== B4GALT2 (Beta-1,4-galactosyltransferase 2), Homo sapiens [O60909] ==

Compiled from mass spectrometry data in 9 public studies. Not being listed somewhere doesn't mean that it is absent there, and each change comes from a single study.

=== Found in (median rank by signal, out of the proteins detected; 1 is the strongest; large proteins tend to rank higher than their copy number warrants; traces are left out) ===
iPSC-derived dopaminergic neurons	no. 2500 of 8800 (1 study)
HT-1080 cells	no. 4400 of 8200 (1 study)
HepG2 cells	no. 5200 of 8400 (2 studies, 4600 to 5800)
Flp-In 293 cells	no. 5200 of 7700 (1 study)
HAP1 cells	no. 5200 of 7600 (1 study)
NCI-H660 cells	no. 6300 of 9500 (1 study)

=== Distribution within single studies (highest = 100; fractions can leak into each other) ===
HCC1187 cells 100, HCC1569 cells 86, HCC70 cells 72, BT-549 cells 71, down to MCF7 cells 38

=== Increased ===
human Huh7 hepatoma cells | 10 mM FAC vs untreated | 1.6-fold (n=4)
human Huh7 hepatoma cells | 10 mM FAC with copper vs untreated | 1.6-fold (n=4)

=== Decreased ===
human HMC3 microglial cells | Torin2 (24 h) vs DMSO | 1.7-fold (n=3)